Title: HYI (AP_endonuc_2 domain-containing protein) in Gallus gallus [A0A1D5P8C3]

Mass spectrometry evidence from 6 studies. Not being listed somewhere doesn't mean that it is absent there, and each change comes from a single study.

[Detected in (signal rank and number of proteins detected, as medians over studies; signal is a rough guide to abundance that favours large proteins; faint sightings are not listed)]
  liver — #1100 of 5300 (1 study)
  midbrain — #2300 of 5800 (1 study)
  DT40 cells — #2600 of 6100 (1 study)
  brain — #2900 of 6300 (1 study)
  bursa of Fabricius (Gallus gallus with Reticuloendotheliosis virus) — #3300 of 5600 (1 study)

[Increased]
  chondrogenic micromass cultures from chicken embryonic limb bud chondroprogenitor cells | day 15 vs day 1 of chondrogenic culture | 2.4× (n=3)
  chondrogenic micromass cultures from chicken embryonic limb bud chondroprogenitor cells | day 6 vs day 1 of chondrogenic culture | 3.5× (n=3)